**Gallus gallus LAMTOR1, Late endosomal/lysosomal adaptor and MAPK and MTOR activator 1**

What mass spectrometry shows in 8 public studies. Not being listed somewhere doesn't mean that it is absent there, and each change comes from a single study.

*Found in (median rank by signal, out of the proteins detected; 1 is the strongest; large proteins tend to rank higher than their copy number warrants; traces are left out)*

* midbrain	rank 940 of 5800 (1 study)
* DT40 cells	rank 1700 of 4100 (1 study)
* brain	rank 2400 of 6300 (1 study)
* embryonic fibroblasts	rank 1500 of 2300 (1 study)
* liver	rank 2600 of 5300 (1 study)
* chondrogenic micromass culture	rank 3500 of 5900 (1 study)

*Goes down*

* day 15 vs day 1 of chondrogenic culture — chondrogenic micromass cultures from chicken embryonic limb bud chondroprogenitor cells — 5.3-fold (n=3)
* day 6 vs day 1 of chondrogenic culture — chondrogenic micromass cultures from chicken embryonic limb bud chondroprogenitor cells — 1.8-fold (n=3)

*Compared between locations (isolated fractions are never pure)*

* migrasomes (trypsin) vs cell body — Gallus gallus embryo cells — 1.5-fold higher (n=2)

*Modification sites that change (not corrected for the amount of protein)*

* S27 phosphorylation (A0A3Q2TWF2): diapause (cold storage at 16 °C for about a week) vs fresh — chicken embryos (blastoderm) — 1.3-fold higher (n=3)